## Proteome of breast muscle from an organically reared broiler chicken (Gallus gallus)

Breast muscle was taken from a broiler chicken raised in an organic farming system. The tissue was extracted in urea and thiourea, digested with trypsin and analysed by label-free LC-MS/MS against the chicken proteome. The study compared such birds with conventionally reared broilers to look for muscle proteins linked to stress, welfare and meat quality.

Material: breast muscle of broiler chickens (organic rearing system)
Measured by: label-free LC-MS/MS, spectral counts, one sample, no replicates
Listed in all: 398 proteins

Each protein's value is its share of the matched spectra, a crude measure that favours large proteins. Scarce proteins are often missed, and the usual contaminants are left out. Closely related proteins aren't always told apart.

| rank | symbol | name | abundance (%) |
| --- | --- | --- | --- |
| 1 | TTN | Titin | 13 |
| 2 | MYH1C | Uncharacterized protein | 12 |
| 3 | ACTA1 | Actin, alpha skeletal muscle | 5.2 |
| 4 | MYH7B | Myosin, heavy chain 7B, cardiac muscle, beta | 4.1 |
| 5 | MYH1F | Myosin heavy chain, skeletal muscle, adult | 2.7 |
| 6 | HBAA | Hemoglobin subunit alpha-A | 2.2 |
| 7 | CKM | Creatine kinase M-type | 2.1 |
| 8 | ATP2A1 | Sarcoplasmic/endoplasmic reticulum calcium ATPase 1 | 2 |
| 9 | ACTN2 | Alpha-actinin-2 | 1.8 |
| 10 | TPM1 | Tropomyosin alpha-1 chain | 1.8 |
| 11 | MYLPF | Myosin light chain, phosphorylatable, fast skeletal muscle | 1.6 |
| 12 | NEB | Nebulin | 1.6 |
| 13 | MYL1 | Myosin, light chain 1, alkali | 1.2 |
| 14 | GAPDH | Glyceraldehyde-3-phosphate dehydrogenase | 1.2 |
| 15 | MYBPC1 | Myosin binding protein C1 | 1.2 |
| 16 | HBB | Hemoglobin subunit beta | 0.96 |
| 17 | HBAD | Hemoglobin subunit alpha-D | 0.95 |
| 18 | ALB | Albumin | 0.92 |
| 19 | MYBPC2 | Myosin-binding protein C, fast-type | 0.86 |
| 20 | LOC107050559 | Fructose-bisphosphate aldolase | 0.84 |
| 21 | MYOM2 | Myomesin 2 | 0.77 |
| 22 | TNNI2 | Troponin I, fast skeletal muscle | 0.72 |
| 23 | ATP5B | ATP synthase subunit beta | 0.69 |
| 24 | ENO3 | Beta-enolase | 0.65 |
| 25 | TPM2 | Tropomyosin beta chain | 0.63 |
| 26 | VIM | Vimentin | 0.6 |
| 27 | PKLR | Pyruvate kinase | 0.55 |
| 28 | TPI1 | Triosephosphate isomerase | 0.54 |
| 29 | APOA1 | Apolipoprotein A-I | 0.51 |
| 30 | TF | Ovotransferrin | 0.51 |
| 31 | FHL1 | Four and a half LIM domains 1 | 0.5 |
| 32 | MYL10 | Myosin, light chain 10, regulatory | 0.49 |
| 33 | DES | Desmin | 0.47 |
| 34 | A0A8V0X997 | Hemopexin | 0.46 |
| 35 | P13538 | Myosin heavy chain, skeletal muscle, adult | 0.45 |
| 36 | MYOM1 | Myomesin 1 | 0.44 |
| 37 | TNNC2 | Troponin C, skeletal muscle | 0.44 |
| 38 | MYL3 | Myosin, light chain 3, alkali | 0.44 |
| 39 | A0A8V0XHB9 | Ig-like domain-containing protein | 0.43 |
| 40 | ATP5F1AZ | ATP synthase subunit alpha | 0.42 |
| 41 | IGLL1 | Immunoglobulin lambda-like polypeptide 1 | 0.41 |
| 42 | CKMT2 | Creatine kinase S-type, mitochondrial | 0.41 |
| 43 | ACTB | Actin, cytoplasmic 1 | 0.4 |
| 44 | MYH1B | Myosin-1B | 0.39 |
| 45 | MYO7L2 | Myosin-7 | 0.38 |
| 46 | CASQ2 | Calsequestrin | 0.38 |
| 47 | PGAM1 | Phosphoglycerate mutase 1 | 0.37 |
| 48 | TNNT3 | Troponin T3, fast skeletal type | 0.36 |
| 49 | MDH2 | Malate dehydrogenase | 0.36 |
| 50 | ALDOA | Fructose-bisphosphate aldolase A | 0.36 |
| 51 | HSPA2 | Heat shock 70kDa protein 2 | 0.33 |
| 52 | SRL | Sarcalumenin | 0.31 |
| 53 | LDB3 | LIM domain binding 3 | 0.29 |
| 54 | LOC100859737 | Tubulin alpha chain | 0.29 |
| 55 | LDHA | L-lactate dehydrogenase | 0.29 |
| 56 | HSPB1 | Heat shock protein beta-1 | 0.28 |
| 57 | ENO1 | phosphopyruvate hydratase | 0.28 |
| 58 | PIT54 | PIT54 protein | 0.27 |
| 59 | MYL6 | Myosin light polypeptide 6 | 0.27 |
| 60 | ANXA6 | Annexin | 0.26 |
| 61 | PGK2 | Phosphoglycerate kinase | 0.26 |
| 62 | COL1A2 | Collagen alpha-2(I) chain | 0.26 |
| 63 | PFKM | 6-phosphofructokinase | 0.26 |
| 64 | H4-I | Histone H4 | 0.25 |
| 65 | P80026 | Parvalbumin, muscle | 0.25 |
| 66 | TPM3 | Tropomyosin 3 | 0.24 |
| 67 | PGM1 | Phosphoglucomutase-1 | 0.24 |
| 68 | A2ML4 | Alpha-2-macroglobulin-like protein 1 | 0.24 |
| 69 | ANXA2 | Annexin A2 | 0.24 |
| 70 | MDH1 | Malate dehydrogenase | 0.24 |
| 71 | GPI | Glucose-6-phosphate isomerase | 0.23 |
| 72 | MYOZ1 | Myozenin 1 | 0.23 |
| 73 | OGN | Mimecan | 0.22 |
| 74 | CFL2 | Cofilin-2 | 0.22 |
| 75 | A0A8V0XJJ3 | Complement C3 | 0.22 |
| 76 | ACO2 | Aconitate hydratase, mitochondrial | 0.21 |
| 77 | OBSCN | non-specific serine/threonine protein kinase | 0.2 |
| 78 | LOC101748756 | Ryanodine receptor 1 | 0.2 |
| 79 | LOC430766 | Transitional endoplasmic reticulum ATPase | 0.2 |
| 80 | MYOT | Ig-like domain-containing protein | 0.2 |
| 81 | HSP90AA1 | Heat shock protein HSP 90-alpha | 0.2 |
| 82 | TNNC1 | Troponin C, slow skeletal and cardiac muscles | 0.2 |
| 83 | P29616 | Myosin heavy chain, cardiac muscle isoform | 0.2 |
| 84 | AK1 | Adenylate kinase isoenzyme 1 | 0.2 |
| 85 | LMNA | Lamin-A | 0.19 |
| 86 | UQCRC2 | Ubiquinol-cytochrome c reductase core protein 2 | 0.19 |
| 87 | A0A8V0XEJ0 | Ig-like domain-containing protein | 0.19 |
| 88 | LDHB | L-lactate dehydrogenase B chain | 0.17 |
| 89 | P19753 | Parvalbumin, thymic | 0.17 |
| 90 | LOC107050955 | Desmoplakin spectrin-like domain-containing protein | 0.17 |
| 91 | MYL2 | Myosin, light chain 2, regulatory, cardiac, slow | 0.17 |
| 92 | COL1A1 | Collagen type I alpha 1 chain | 0.17 |
| 93 | GOT2 | Aspartate aminotransferase | 0.17 |
| 94 | CA3A | Carbonic anhydrase | 0.17 |
| 95 | AGL | Glycogen debranching enzyme | 0.17 |
| 96 | LUM | Lumican | 0.16 |
| 97 | EEF1A2 | Elongation factor 1-alpha | 0.16 |
| 98 | HSPA8 | Heat shock 70kDa protein 8 | 0.16 |
| 99 | PRDX6 | Peroxiredoxin-6 | 0.15 |
| 100 | UQCRC1 | Ubiquinol-cytochrome c reductase core protein 1 | 0.15 |
| 101 | HSPA5 | Endoplasmic reticulum chaperone BiP | 0.15 |
| 102 | HIST1H101 | Histone cluster 1, H1.01 (similar to human histone cluster 1, class H1s) | 0.15 |
| 103 | PEBP1 | Phosphatidylethanolamine-binding protein 1 | 0.15 |
| 104 | DCN | Decorin | 0.15 |
| 105 | PARK7 | Protein/nucleic acid deglycase DJ-1 | 0.15 |
| 106 | COL6A3 | Collagen type VI alpha 3 chain | 0.15 |
| 107 | HIST1H2B5 | Histone H2B | 0.15 |
| 108 | SPTAN1 | Spectrin alpha, non-erythrocytic 1 | 0.15 |
| 109 | GOT1 | Aspartate aminotransferase, cytoplasmic | 0.14 |
| 110 | PDHA2 | Pyruvate dehydrogenase E1 component subunit alpha | 0.14 |
| 111 | NDUFS1 | NADH-ubiquinone oxidoreductase 75 kDa subunit, mitochondrial | 0.14 |
| 112 | PDLIM3 | PDZ and LIM domain protein 3 | 0.14 |
| 113 | YWHAG | Tyrosine 3-monooxygenase/tryptophan 5-monooxygenase activation protein gamma | 0.13 |
| 114 | P09244 | Tubulin beta-7 chain | 0.13 |
| 115 | ACTG1 | Actin, cytoplasmic 2 | 0.13 |
| 116 | IDH2 | Isocitrate dehydrogenase | 0.13 |
| 117 | SLC25A4 | ADP/ATP translocase | 0.13 |
| 118 | PRDX3 | Thioredoxin-dependent peroxide reductase, mitochondrial | 0.12 |
| 119 | SPINK5 | Serine peptidase inhibitor, Kazal type 5 | 0.12 |
| 120 | ATP2A2 | Sarcoplasmic/endoplasmic reticulum calcium ATPase 2 | 0.12 |
| 121 | SYPL2 | Synaptophysin like 2 | 0.12 |
| 122 | PYGB | Alpha-1,4 glucan phosphorylase | 0.12 |
| 123 | P02259 | Histone H5 | 0.12 |
| 124 | ACAT1 | acetyl-CoA C-acetyltransferase | 0.12 |
| 125 | TNNI1 | Troponin I1, slow skeletal type | 0.11 |
| 126 | VDAC2 | Voltage-dependent anion-selective channel protein 2 | 0.11 |
| 127 | LAMC1 | Laminin subunit gamma 1 | 0.11 |
| 128 | EEF2 | Elongation factor 2 | 0.11 |
| 129 | APOA4 | Apolipoprotein A4 | 0.1 |
| 130 | ALDH7A1 | aldehyde dehydrogenase (NAD(+)) | 0.1 |
| 131 | BBS5 | Bardet-Biedl syndrome 5 | 0.1 |
| 132 | ATP1A2 | Sodium/potassium-transporting ATPase subunit alpha-2 | 0.1 |
| 133 | MB | Myoglobin | 0.1 |
| 134 | PRDX1 | Peroxiredoxin-1 | 0.096 |
| 135 | ECI1 | Enoyl-CoA delta isomerase 1 | 0.096 |
| 136 | FABP4 | Fatty acid-binding protein, adipocyte | 0.096 |
| 137 | CA2 | Carbonic anhydrase | 0.096 |
| 138 | GC | Vitamin D-binding protein | 0.096 |
| 139 | GATD3AL1 | Putative glutamine amidotransferase like class 1 domain containing 3A-like1 | 0.096 |
| 140 | GSN | Gelsolin | 0.096 |
| 141 | ANKRD2 | Ankyrin repeat domain 2 | 0.096 |
| 142 | MYOZ2 | Myozenin 2 | 0.096 |
| 143 | BIN1 | Bridging integrator 1 | 0.096 |
| 144 | PDIA6 | Protein disulfide-isomerase A6 | 0.09 |
| 145 | PHB1 | Prohibitin | 0.09 |
| 146 | ETFA | Electron transfer flavoprotein subunit alpha | 0.09 |
| 147 | OGDH | 2-oxoglutarate dehydrogenase complex component E1 | 0.083 |
| 148 | ECHS1 | Enoyl-CoA hydratase, mitochondrial | 0.083 |
| 149 | PDIA3 | Protein disulfide-isomerase | 0.083 |
| 150 | NDUFV2 | NADH dehydrogenase [ubiquinone] flavoprotein 2, mitochondrial | 0.083 |
| 151 | ANXA5 | Annexin | 0.083 |
| 152 | HADHA | enoyl-CoA hydratase | 0.083 |
| 153 | NNT | proton-translocating NAD(P)(+) transhydrogenase | 0.077 |
| 154 | FABP3 | Fatty acid-binding protein, heart | 0.077 |
| 155 | LMNB2 | Lamin B2 | 0.077 |
| 156 | VCL | Vinculin | 0.077 |
| 157 | EIF4A2 | ATP-dependent RNA helicase | 0.077 |
| 158 | PRELP | Proline and arginine rich end leucine rich repeat protein | 0.077 |
| 159 | POSTN | Periostin | 0.077 |
| 160 | CS | Citrate synthase | 0.077 |
| 161 | P02612 | Myosin regulatory light chain 2, smooth muscle major isoform | 0.077 |
| 162 | HSPD1 | 60 kDa heat shock protein, mitochondrial | 0.077 |
| 163 | PPIA | Peptidyl-prolyl cis-trans isomerase | 0.077 |
| 164 | GPD1 | Glycerol-3-phosphate dehydrogenase | 0.077 |
| 165 | YWHAE | 14-3-3 protein epsilon | 0.077 |
| 166 | TAGLN | Transgelin | 0.07 |
| 167 | MYOM3 | Myomesin 3 | 0.07 |
| 168 | RNH1 | Ribonuclease inhibitor | 0.07 |
| 169 | ogchi | Alpha-1-acid glycoprotein | 0.07 |
| 170 | CAPZA2 | F-actin-capping protein subunit alpha-2 | 0.07 |
| 171 | VTN | Vitronectin | 0.07 |
| 172 | SUCLA2 | Succinate--CoA ligase | 0.064 |
| 173 | SPTB | Spectrin beta chain | 0.064 |
| 174 | SOD1 | Superoxide dismutase | 0.064 |
| 175 | Xirp1 | Xin actin-binding repeat-containing protein 1 | 0.064 |
| 176 | HADHB | Trifunctional enzyme subunit beta, mitochondrial | 0.064 |
| 177 | TUBB4B | Tubulin beta chain | 0.064 |
| 178 | ACTC1 | Actin, alpha cardiac muscle 1 | 0.064 |
| 179 | FH | Fumarate hydratase, mitochondrial | 0.064 |
| 180 | IDH3A | Isocitrate dehydrogenase | 0.064 |
| 181 | PDLIM5 | PDZ and LIM domain 5 | 0.064 |
| 182 | PDHB | Pyruvate dehydrogenase E1 component subunit beta | 0.064 |
| 183 | TMOD4 | Tropomodulin 4 | 0.064 |
| 184 | APOBEC2 | Apolipoprotein B mRNA editing enzyme catalytic subunit 2 | 0.058 |
| 185 | ANXA1 | Annexin | 0.058 |
| 186 | CATHL2 | Cathelicidin-2 | 0.058 |
| 187 | ATP5PB | ATP synthase subunit b | 0.058 |
| 188 | NDUFC2 | NADH dehydrogenase [ubiquinone] 1 subunit C2 | 0.058 |
| 189 | DLD | Dihydrolipoyl dehydrogenase | 0.058 |
| 190 | PGK | Phosphoglycerate kinase | 0.058 |
| 191 | COX5A | Cytochrome c oxidase subunit 5A, mitochondrial | 0.058 |
| 192 | ATP5H | ATP synthase subunit d, mitochondrial | 0.058 |
| 193 | HSPA9 | Stress-70 protein, mitochondrial | 0.058 |
| 194 | GSTM2 | Glutathione S-transferase | 0.058 |
| 195 | HK1 | hexokinase | 0.058 |
| 196 | LOC429249 | VWFD domain-containing protein | 0.058 |
| 197 | AKR1B1 | Aldo-keto reductase family 1 member B1 | 0.058 |
| 198 | ACADL | Long-chain specific acyl-CoA dehydrogenase, mitochondrial | 0.058 |
| 199 | COL6A1 | Collagen type VI alpha 1 chain | 0.058 |
| 200 | SLC25A12 | Solute carrier family 25 member 12 | 0.058 |
| 201 | MIM1 | Myeloid protein 1 | 0.058 |
| 202 | HSP90B1 | Endoplasmin | 0.058 |
| 203 | RPS27A | Ubiquitin carboxyl extension protein 80 | 0.058 |
| 204 | COX4I1 | Cytochrome c oxidase subunit 4 | 0.051 |
| 205 | CATH3 | Cathelicidin-3 | 0.051 |
| 206 | PSMA3 | Proteasome subunit alpha type | 0.051 |
| 207 | CAPZB | F-actin-capping protein subunit beta isoforms 1 and 2 | 0.051 |
| 208 | PSME1 | Proteasome activator complex subunit 1 | 0.051 |
| 209 | SDHA | succinate dehydrogenase | 0.051 |
| 210 | SPIA3 | Serpin domain-containing protein | 0.051 |
| 211 | TGM2 | Protein-glutamine gamma-glutamyltransferase 2 | 0.051 |
| 212 | MT-CO2 | Cytochrome c oxidase subunit 2 | 0.051 |
| 213 | MTHFD1L | formate--tetrahydrofolate ligase | 0.051 |
| 214 | P09207 | Tubulin beta-6 chain | 0.051 |
| 215 | A0A8V0WZE4 | Uncharacterized protein | 0.051 |
| 216 | SMYD1 | [histone H3]-lysine(4) N-trimethyltransferase | 0.051 |
| 217 | PTRF | Polymerase I and transcript release factor | 0.045 |
| 218 | APOH | Beta-2-glycoprotein 1 | 0.045 |
| 219 | P02789 | Ovotransferrin | 0.045 |
| 220 | CA3B | Carbonic anhydrase | 0.045 |
| 221 | SYNM | Synemin | 0.045 |
| 222 | A0A8V0ZVP0 | Ig-like domain-containing protein | 0.045 |
| 223 | H3-IX | Histone H3.3 | 0.045 |
| 224 | HADH | 3-hydroxyacyl-CoA dehydrogenase | 0.045 |
| 225 | MYBPH | Myosin-binding protein H | 0.045 |
| 226 | EIF5A1 | Eukaryotic translation initiation factor 5A-1 | 0.045 |
| 227 | CFD | Complement factor D | 0.045 |
| 228 | GDI1 | Rab GDP dissociation inhibitor | 0.045 |
| 229 | SYNPO | Synaptopodin | 0.045 |
| 230 | TPT1 | Tumor protein, translationally-controlled 1 | 0.045 |
| 231 | P02605 | Myosin light chain 3, skeletal muscle isoform | 0.045 |
| 232 | SLC4A1 | Anion exchange protein | 0.045 |
| 233 | ALDOC | Fructose-bisphosphate aldolase | 0.045 |
| 234 | MYBPC3 | Myosin binding protein C3 | 0.045 |
| 235 | TMOD1 | Tropomodulin 1 | 0.045 |
| 236 | TAGLN2 | Transgelin | 0.045 |
| 237 | ACTN1 | Alpha-actinin-1 | 0.045 |
| 238 | CSRP3 | Cysteine and glycine rich protein 3 | 0.038 |
| 239 | ACAD9 | Acyl-CoA dehydrogenase family member 9 | 0.038 |
| 240 | TTR | Transthyretin | 0.038 |
| 241 | DLST | Dihydrolipoyllysine-residue succinyltransferase component of 2-oxoglutarate dehydrogenase complex, mitochondrial | 0.038 |
| 242 | MYH9 | Myosin-9 | 0.038 |
| 243 | ARHGDIA | Rho GDP-dissociation inhibitor 1 | 0.038 |
| 244 | COQ8A | Atypical kinase COQ8A, mitochondrial | 0.038 |
| 245 | KLHL40 | Kelch like family member 40 | 0.038 |
| 246 | O57535 | Nucleoside diphosphate kinase | 0.038 |
| 247 | WDR1 | WD repeat domain 1 | 0.038 |
| 248 | HDGF | Heparin binding growth factor | 0.038 |
| 249 | SYNPO2L | Synaptopodin 2 like | 0.038 |
| 250 | DYSF | Dysferlin | 0.038 |
| 251 | FBP2 | Fructose-1,6-bisphosphatase isozyme 2 | 0.038 |
| 252 | P4HB | Protein disulfide-isomerase | 0.038 |
| 253 | SERPINH1 | Serpin H1 | 0.038 |
| 254 | NPEPPS | Aminopeptidase | 0.038 |
| 255 | ADSS1 | Adenylosuccinate synthetase isozyme 1 | 0.038 |
| 256 | CYC | Cytochrome c | 0.038 |
| 257 | ACAA2 | Acetyl-CoA acyltransferase 2 | 0.038 |
| 258 | GLUD2 | Glutamate dehydrogenase 1, mitochondrial | 0.038 |
| 259 | ATP5O | ATP synthase subunit O, mitochondrial | 0.038 |
| 260 | RPSA | Small ribosomal subunit protein uS2 | 0.038 |
| 261 | LOC107049991 | EH domain containing 2 | 0.038 |
| 262 | GSTK1 | Glutathione S-transferase kappa | 0.032 |
| 263 | C11orf54 | C11orf54 homolog | 0.032 |
| 264 | EEF1A1 | Elongation factor 1-alpha | 0.032 |
| 265 | PFKL | ATP-dependent 6-phosphofructokinase | 0.032 |
| 266 | RAB1B | Ras-related protein Rab-1A | 0.032 |
| 267 | LOC112531347 | Fibrinogen C-terminal domain-containing protein | 0.032 |
| 268 | DSTN | Destrin | 0.032 |
| 269 | MYL12A | Myosin, light chain 12A, regulatory, non-sarcomeric | 0.032 |
| 270 | DBI | Acyl-CoA-binding protein | 0.032 |
| 271 | PFN2 | Profilin | 0.032 |
| 272 | RTN4 | Reticulon | 0.032 |
| 273 | S100A6 | Protein S100-A6 | 0.032 |
| 274 | COX6C | Cytochrome c oxidase subunit 6C | 0.032 |
| 275 | NDUFA13 | NADH dehydrogenase [ubiquinone] 1 alpha subcomplex subunit 13 | 0.032 |
| 276 | PDLIM1 | PDZ and LIM domain 1 | 0.032 |
| 277 | IVD | Isovaleryl-CoA dehydrogenase, mitochondrial | 0.032 |
| 278 | ALDH6A1 | methylmalonate-semialdehyde dehydrogenase (CoA acylating) | 0.032 |
| 279 | UBE2N | E2 ubiquitin-conjugating enzyme | 0.032 |
| 280 | ATP5J | ATP synthase-coupling factor 6, mitochondrial | 0.032 |
| 281 | DCTN2 | Dynactin subunit 2 | 0.032 |
| 282 | FLNB | Filamin B | 0.032 |
| 283 | ATP5C1 | ATP synthase subunit gamma | 0.032 |
| 284 | YWHAZ | 14-3-3 protein zeta | 0.032 |
| 285 | DECR1 | 2,4-dienoyl-CoA reductase 1 | 0.032 |
| 286 | ALDH2 | Aldehyde dehydrogenase, mitochondrial | 0.032 |
| 287 | ADSL | Adenylosuccinate lyase | 0.032 |
| 288 | OXCT1 | Succinyl-CoA:3-ketoacid-coenzyme A transferase | 0.032 |
| 289 | FABP5 | Fatty acid-binding protein 5 | 0.032 |
| 290 | A0A8V0ZPM0 | Tubulin alpha chain | 0.032 |
| 291 | ANXA4 | Annexin | 0.032 |
| 292 | UGP2 | UTP--glucose-1-phosphate uridylyltransferase | 0.032 |
| 293 | GYG1 | glycogenin glucosyltransferase | 0.032 |
| 294 | A0A8V0XEJ5 | Ig-like domain-containing protein | 0.032 |
| 295 | LOC107056139 | CN hydrolase domain-containing protein | 0.032 |
| 296 | CBR3 | carbonyl reductase (NADPH) | 0.032 |
| 297 | HSPG2 | Heparan sulfate proteoglycan 2 | 0.026 |
| 298 | NDUFA4 | Cytochrome c oxidase subunit NDUFA4 | 0.026 |
| 299 | COL6A2 | Collagen type VI alpha 2 chain | 0.026 |
| 300 | CG-1B | Beta-galactoside-binding lectin | 0.026 |
| 301 | CKB | creatine kinase | 0.026 |
| 302 | ACP1 | Low molecular weight phosphotyrosine protein phosphatase | 0.026 |
| 303 | RPLP2 | Large ribosomal subunit protein P2 | 0.026 |
| 304 | NDUFS6 | NADH dehydrogenase [ubiquinone] iron-sulfur protein 6, mitochondrial | 0.026 |
| 305 | MURC | Muscle-restricted coiled-coil protein | 0.026 |
| 306 | TMPO | Thymopoietin | 0.026 |
| 307 | HSPB9 | Heat shock protein family B (small) member 9 | 0.026 |
| 308 | LOC100858647 | Beta-microseminoprotein | 0.026 |
| 309 | UQCRHL | Ubiquinol-cytochrome c reductase hinge protein like | 0.026 |
| 310 | PHKG1 | phosphorylase kinase | 0.026 |
| 311 | HSPB7 | Heat shock protein family B (small) member 7 | 0.026 |
| 312 | VDAC1 | Voltage-dependent anion-selective channel protein 1 | 0.026 |
| 313 | PGP | Glycerol-3-phosphate phosphatase | 0.026 |
| 314 | HNRNPA2B1 | Heteroous nuclear ribonucleoprotein A2/B1 | 0.026 |
| 315 | CAP2 | Adenylyl cyclase-associated protein | 0.026 |
| 316 | PLG | Plasminogen | 0.026 |
| 317 | A0A8V0ZS95 | Peptidyl-prolyl cis-trans isomerase | 0.026 |
| 318 | NCL | Nucleolin | 0.026 |
| 319 | FHL3 | Four and a half LIM domains 3 | 0.026 |
| 320 | NDUFS3 | NADH dehydrogenase [ubiquinone] iron-sulfur protein 3, mitochondrial | 0.026 |
| 321 | ECH1 | Enoyl-CoA hydratase 1 | 0.026 |
| 322 | IDH3B | Isocitrate dehydrogenase | 0.026 |
| 323 | TNX | Tenascin-X | 0.026 |
| 324 | HSD17B10 | Hydroxysteroid 17-beta dehydrogenase 10 | 0.026 |
| 325 | CACNA2D1 | Calcium voltage-gated channel auxiliary subunit alpha2delta 1 | 0.026 |
| 326 | LOC107050492 | glutathione transferase | 0.026 |
| 327 | MYH11 | Myosin-11 | 0.026 |
| 328 | HSPA4 | Heat shock 70 kDa protein 4 | 0.026 |
| 329 | VAPA | Vesicle-associated membrane protein-associated protein A | 0.026 |
| 330 | CALR | Calreticulin | 0.026 |
| 331 | LAMA2 | Laminin subunit alpha 2 | 0.026 |
| 332 | LAMB1 | Laminin subunit beta 1 | 0.026 |
| 333 | NDUFA10 | NADH dehydrogenase [ubiquinone] 1 alpha subcomplex subunit 10, mitochondrial | 0.026 |
| 334 | MYLK2 | Myosin light chain kinase 2, skeletal/cardiac muscle | 0.026 |
| 335 | HRG | Histidine-rich glycoprotein | 0.026 |
| 336 | CRMP2A | Dihydropyrimidinase-related protein 2 | 0.026 |
| 337 | MAPRE1 | Microtubule-associated protein RP/EB family member 1 | 0.026 |
| 338 | TUFM | Elongation factor Tu, mitochondrial | 0.026 |
| 339 | EEF1B2 | Elongation factor 1-beta | 0.026 |
| 340 | PSMA4 | Proteasome subunit alpha type | 0.026 |
| 341 | SNTA1 | Syntrophin alpha 1 | 0.026 |
| 342 | NDUFB10 | NADH dehydrogenase [ubiquinone] 1 beta subcomplex subunit 10 | 0.026 |
| 343 | EHD3 | EH domain containing 3 | 0.026 |
| 344 | SLC25A3 | Solute carrier family 25 member 3 | 0.026 |
| 345 | PCBP2 | Poly(rC) binding protein 2 | 0.026 |
| 346 | SUMF2 | Chaperonin containing TCP1 subunit 6A | 0.019 |
| 347 | ALDH4A1 | Multifunctional fusion protein | 0.019 |
| 348 | GLUL | Glutamine synthetase | 0.019 |
| 349 | SPTBN1 | Spectrin beta chain | 0.019 |
| 350 | CAPZA1 | F-actin-capping protein subunit alpha-1 | 0.019 |
| 351 | YWHAQ | Tyrosine 3-monooxygenase/tryptophan 5-monooxygenase activation protein theta | 0.019 |
| 352 | DPT | Dermatopontin | 0.019 |
| 353 | S100A1 | Protein S100 | 0.019 |
| 354 | HIBADH | 3-hydroxyisobutyrate dehydrogenase | 0.019 |
| 355 | ASPH | Aspartate beta-hydroxylase | 0.019 |
| 356 | DEFB4A | Defensin beta 4A | 0.019 |
| 357 | CCT2 | T-complex protein 1 subunit beta | 0.019 |
| 358 | NDUFA2 | NADH dehydrogenase [ubiquinone] 1 alpha subcomplex subunit 2 | 0.019 |
| 359 | LOC121108947 | medium-chain acyl-CoA dehydrogenase | 0.019 |
| 360 | TGFBI | Transforming growth factor-beta-induced protein ig-h3 | 0.019 |
| 361 | FBLN5 | Fibulin 5 | 0.019 |
| 362 | AHSG | Alpha 2-HS glycoprotein | 0.019 |
| 363 | LOC107049545 | Cytochrome c oxidase subunit 5B, mitochondrial | 0.019 |
| 364 | MYPN | Myopalladin | 0.019 |
| 365 | HNRNPH3 | Heteroous nuclear ribonucleoprotein H3 | 0.019 |
| 366 | ATP5L | ATP synthase subunit | 0.019 |
| 367 | COQ9 | Ubiquinone biosynthesis protein | 0.019 |
| 368 | GNB1 | Guanine nucleotide-binding protein G(I)/G(S)/G(T) subunit beta-1 | 0.019 |
| 369 | TXN | Thioredoxin | 0.019 |
| 370 | MTPN | Myotrophin | 0.019 |
| 371 | HINT1 | Histidine triad nucleotide binding protein 2 | 0.019 |
| 372 | STIP1 | Stress-induced-phosphoprotein 1 | 0.019 |
| 373 | CORO6 | Coronin | 0.019 |
| 374 | A0A8V0X8N7 | Eukaryotic translation elongation factor 1 gamma | 0.019 |
| 375 | CAV1 | Caveolin | 0.019 |
| 376 | PSMA1 | Proteasome subunit alpha type-1 | 0.019 |
| 377 | P00789 | Calpain-1 catalytic subunit | 0.019 |
| 378 | P35062 | Histone H2A-III | 0.019 |
| 379 | RPS12 | Small ribosomal subunit protein eS12 | 0.019 |
| 380 | NDUFB8 | NADH dehydrogenase [ubiquinone] 1 beta subcomplex subunit 8, mitochondrial | 0.019 |
| 381 | CCT3 | T-complex protein 1 subunit gamma | 0.019 |
| 382 | CRAT | Carnitine O-acetyltransferase | 0.019 |
| 383 | ITIH3 | Inter-alpha-trypsin inhibitor heavy chain H3 | 0.019 |
| 384 | RAC3 | Ras-related C3 botulinum toxin substrate 3 (rho family, small GTP binding protein Rac3) | 0.019 |
| 385 | SMTNL1 | Calponin-homology (CH) domain-containing protein | 0.019 |
| 386 | AHCY | Adenosylhomocysteinase | 0.019 |
| 387 | NACA | Nascent polypeptide-associated complex alpha subunit | 0.019 |
| 388 | FKBP3 | peptidylprolyl isomerase | 0.019 |
| 389 | AK2 | Adenylate kinase 2, mitochondrial | 0.019 |
| 390 | LYG2 | Lysozyme g | 0.019 |
| 391 | CAMK2A | calcium/calmodulin-dependent protein kinase | 0.019 |
| 392 | HSPE1 | 10 kDa heat shock protein, mitochondrial | 0.019 |
| 393 | MSN | Moesin | 0.019 |
| 394 | BHMT2 | Hcy-binding domain-containing protein | 0.019 |
| 395 | PSMA6 | Proteasome subunit alpha type | 0.019 |
| 396 | PCMT1 | Protein-L-isoaspartate O-methyltransferase | 0.019 |
| 397 | LOC107050717 | Calumenin | 0.019 |
| 398 | HNRNPA3 | Heterogeneous nuclear ribonucleoprotein A3 | 0.019 |

Sarcomere components dominate the list: titin, skeletal myosin heavy and light chains, alpha-actin, nebulin, troponins and myosin-binding proteins. Next come creatine kinase and glycolytic enzymes such as GAPDH, aldolase, beta-enolase and pyruvate kinase, as expected of a fast, glycolytic muscle. Haemoglobins, albumin and histone H5, which is specific to the nucleated red cells of birds, come from blood in the tissue, and because spectral counts favour very large proteins, titin and nebulin rank higher than their molar amounts would suggest.